**Nup37 Nucleoporin 37 in Rattus norvegicus [G3V6M8]**

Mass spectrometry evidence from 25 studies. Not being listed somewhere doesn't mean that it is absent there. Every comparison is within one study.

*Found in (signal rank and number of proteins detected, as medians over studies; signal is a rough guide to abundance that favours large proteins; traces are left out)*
- INS-1E cells | #1800 of 10000 (1 study)
- heart primordium | #1600 of 7200 (1 study)
- frontal cortex | #1600 of 6700 (1 study)
- thymus | #1500 of 3800 (1 study)
- ovary | #1300 of 2400 (1 study)
- RCS cells | #1600 of 3400 (1 study)
- primitive heart tube | #2400 of 7100 (1 study)
- R28 cells | #1900 of 4200 (1 study)
- atrial cardiomyocytes | #2100 of 4400 (1 study)
- PC12 cells | #1900 of 3600 (1 study)
- NR8383 cells | #2500 of 6000 (1 study)
- glomerulus | #2700 of 6200 (1 study)
- bone marrow mesenchymal stromal cells | #2900 of 7300 (1 study)
- astrocytes | #2100 of 3700 (1 study)
- kidney tubules | #3100 of 5900 (1 study)
- submandibular gland | #2800 of 4700 (1 study)
- medial prefrontal cortex | #2800 of 4500 (1 study)
- kidney | #3700 of 7600 (2 studies, 3200 to 4200)
- cultured neuronal cells | #3600 of 6300 (1 study)
- neurointermediate lobe of pituitary | #4200 of 7400 (2 studies, 3700 to 4600)
- cardiomyocytes | #3700 of 5500 (1 study)
- testis | #3700 of 5600 (1 study)
- heart | #4500 of 6700 (1 study)

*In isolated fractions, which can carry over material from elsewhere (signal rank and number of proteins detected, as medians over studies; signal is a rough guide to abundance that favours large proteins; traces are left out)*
- INS-1E cells, nucleus | #220 of 9300 (1 study)
- forebrain, nucleus | #180 of 850 (1 study)

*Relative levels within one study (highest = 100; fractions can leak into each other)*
- fractions of INS-1E cells: nucleus 100, whole 5, cytoplasm 1, membranes 1

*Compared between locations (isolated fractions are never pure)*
- defect callus with scaffold vs contralateral bone, diabetic rats, 21 days [femoral bone tissue of rats]: 1.3× lower (n=4)
- cytoplasm vs total lysate [Rattus norvegicus INS-1E cells]: 4.8× lower (n=3)
- membrane fraction vs total lysate [Rattus norvegicus INS-1E cells]: 14× lower (n=3)
- nucleus vs total lysate [Rattus norvegicus INS-1E cells]: 18× higher (n=3)